== Pamr1 (Inactive serine protease PAMR1), Mus musculus [Q8BU25] ==

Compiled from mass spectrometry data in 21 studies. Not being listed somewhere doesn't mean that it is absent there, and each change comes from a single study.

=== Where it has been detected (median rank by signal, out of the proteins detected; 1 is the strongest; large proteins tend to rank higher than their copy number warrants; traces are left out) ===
• thoracic aorta; no. 1800 of 7900 (1 study)
• pancreatic islets; no. 2200 of 7200 (4 studies, 1800 to 2600)
• cerebrospinal fluid; no. 1700 of 2800 (1 study)
• aorta; no. 2300 of 4600 (2 studies, 1700 to 2800)
• cortical astrocytes; no. 4100 of 6500 (1 study)

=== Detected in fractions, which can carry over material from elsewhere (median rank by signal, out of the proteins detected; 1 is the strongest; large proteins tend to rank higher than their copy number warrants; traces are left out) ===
• reprogrammed hepatocytes, culture medium; no. 48 of 1700 (1 study)
• pancreatic cancer cells, culture medium; no. 770 of 2800 (1 study)

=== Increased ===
• isolated glomeruli from kidneys of mice; nephrin immunization vs PBS control: 2.2× (n=6)
• left atrium of male C57BL/6J mice; old (20 months) vs young (3 months): 2.8× (n=5)
• liver of mice; CDAHFD vs regular chow: quantified only in CDAHFD (n=6)
• lung tissue of mice; bleomycin-induced fibrosis at day 28 vs healthy day 0: 2.1× (n=4)
• quiescent primary lung fibroblasts from mice, grown to confluence in culture; 32 °C vs 37 °C, both in 350 mOsm/l medium: 2× (n=2)
• pancreas of mice; cerulein-induced acute pancreatitis vs sham: 2.8× (n=6)
• pancreatic islets of female mice; beta-cell Vps41 knockout vs floxed control: 2.8× (n=3)
• superior mesenteric artery of 14-week-old mice; smooth muscle-specific LRP1 knockout vs wild type: quantified only in LRP1 knockout (n=4)
• ventricular septum of male C57BL/6J mice; old (20 months) vs young (3 months): quantified only in SepV old (n=5)

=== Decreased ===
• decellularized extracellular matrix of colon from mice; DSS colitis day 10 vs healthy: 4.4× (n=5)
• decellularized extracellular matrix of colon from mice; DSS colitis day 38 vs healthy: 2.3× (n=5)
• tibial cortical bone of adult male C57BL/6JCrl mice with bone marrow removed; adenine-induced chronic kidney disease vs control diet, both vehicle-treated: 1.7× (n=5)
• medium conditioned for 24 h by gonadal white adipose tissue adipocytes from high-fat-diet-fed mice; medium from Atg7 knockout adipocytes vs medium from wild type adipocytes, both on high-fat diet: 2.3× (n=4)